# Nup42 (Nucleoporin NUP42), Mus musculus [Q8CIC2]

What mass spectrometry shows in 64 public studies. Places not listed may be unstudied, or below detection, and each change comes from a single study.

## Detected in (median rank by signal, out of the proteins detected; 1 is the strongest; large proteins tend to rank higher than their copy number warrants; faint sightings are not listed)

* CGR8 cells [no. 910 of 6000 (1 study)]
* Neuro-2a cells [no. 2200 of 7200 (2 studies, 1200 to 3100)]
* lung adenocarcinoma cells [no. 1900 of 5500 (1 study)]
* Th17 cells [no. 2200 of 6000 (1 study)]
* hepatoma cells [no. 2900 of 8600 (1 study)]
* embryonic stem cells [no. 3000 of 6400 (6 studies, 1900 to 4600)]
* cortical neurons [no. 3600 of 8600 (1 study)]
* MIN6 cells [no. 3600 of 8300 (1 study)]
* microglia [no. 3600 of 6700 (4 studies, 1700 to 4100)]
* glomerulus [no. 3500 of 6300 (1 study)]
* muscle stem cells [no. 3700 of 6900 (1 study)]
* T cells [no. 3800 of 6800 (2 studies, 3100 to 4500)]
* astrocytes [no. 3800 of 6800 (2 studies, 3500 to 4200)]
* RAW264.7 cells [no. 3700 of 6200 (1 study)]
* podocytes [no. 4100 of 7400 (1 study)]
* round spermatids [no. 4000 of 7000 (1 study)]
* CD4+ T cells [no. 4000 of 7100 (2 studies, 3900 to 4200)]
* intestinal epithelial cells [no. 4100 of 7300 (1 study)]
* spleen [no. 4200 of 7600 (2 studies, 3500 to 4900)]
* neocortex [no. 3500 of 5100 (1 study)]
* immortalized bone marrow-derived macrophages [no. 3900 of 6300 (1 study)]
* E0771 cells [no. 3800 of 6000 (1 study)]
* BV-2 cells [no. 4200 of 7100 (2 studies, 2900 to 5500)]
* diaphragm [no. 3900 of 6100 (1 study)]
* CD8+ T cells [no. 4200 of 6700 (6 studies, 3400 to 5200)]
* pluripotent stem cells [no. 4400 of 7000 (1 study)]
* spinal cord stem cell cultures [no. 4600 of 7700 (1 study)]
* embryonic fibroblasts [no. 4500 of 7300 (6 studies, 3200 to 5500)]
* Th2 cells [no. 4600 of 7200 (1 study)]
* B16-F10 cells [no. 4600 of 7400 (1 study)]
* lymph node T cells [no. 4800 of 7000 (1 study)]
* blood progenitor cells [no. 5200 of 8300 (1 study)]
* spermatogonia [no. 5000 of 7300 (1 study)]
* spermatocytes [no. 4900 of 7000 (1 study)]
* IMG microglial cells [no. 5200 of 7700 (2 studies, 5000 to 5400)]
* fibroblasts [no. 5400 of 7900 (1 study)]
* glomeruli [no. 6200 of 9700 (1 study)]

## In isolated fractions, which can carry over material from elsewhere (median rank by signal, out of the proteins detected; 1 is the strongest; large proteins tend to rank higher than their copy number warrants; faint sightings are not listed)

* brain, pericentric heterochromatin [no. 710 of 2800 (1 study)]
* pluripotent stem cells, chromatin [no. 1000 of 5600 (1 study)]
* C2C12 cells, nucleus [no. 1500 of 5800 (1 study)]

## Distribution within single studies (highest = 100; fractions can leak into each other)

* fractions of neural stem cells: nucleus 100, whole 22, cytosol 14

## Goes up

* activated vs naive, in primary B cells from mouse lymph nodes: 1.7x (n=3)
* anti-IgM + anti-CD40 (40 h) vs naive, in B cells purified from lymph nodes of adult C57BL/6 mice: 1.6x (n=3)
* anti-IgM + anti-CD40 + IL-4 (40 h) vs naive, in B cells purified from lymph nodes of adult C57BL/6 mice: 1.8x (n=3)
* methyl beta-cyclodextrin (6 h) vs vehicle, in membrane fraction of bone marrow cells from INR leukemic mice cultured ex vivo: 1.6x (n=3)
* CYLD-deficient vs wild-type, day 4 of reprogramming, in mouse embryonic fibroblasts and early iPSC colonies during reprogramming with Yamanaka factors: 1.5x (n=3)
* 2i + LIF medium vs serum + LIF medium, in 46C mouse embryonic stem cells: 1.5x (n=2)
* zygotene vs leptotene spermatocytes, in sorted male germ cells from mouse testis: 2.1x (n=3)

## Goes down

* rapamycin vs no rapamycin, both with anti-IgM + anti-CD40 + IL-4, in primary B cells from mouse lymph nodes, activated in culture: 3.4x (n=3)
* 24 h 2D culture of primary hepatocytes vs whole liver, in primary hepatocytes isolated from liver of adult male C57BL/6NTac mice and 2D-cultured vs liver of adult male C57BL/6NTac mice: 1.5x (n=8)

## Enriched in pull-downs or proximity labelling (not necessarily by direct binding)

* wild-type SFPQ pull-down vs empty vector, in co-immunoprecipitations from mouse N2A cells expressing HA-tagged human SFPQ variants or empty vector: 4.8x (n=4)
* altSFPQ pull-down vs empty vector, in co-immunoprecipitations from mouse N2A cells expressing HA-tagged human SFPQ variants or empty vector: 4x (n=4)
* NLS-truncated SFPQ pull-down vs empty vector, in co-immunoprecipitations from mouse N2A cells expressing HA-tagged human SFPQ variants or empty vector: 3.6x (n=4)

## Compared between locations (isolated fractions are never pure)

* nucleus vs whole cell input, in mouse neural stem cells: 4.4x higher (n=4)
* nucleus vs cytosol, in mouse neural stem cells: 7x higher (n=4)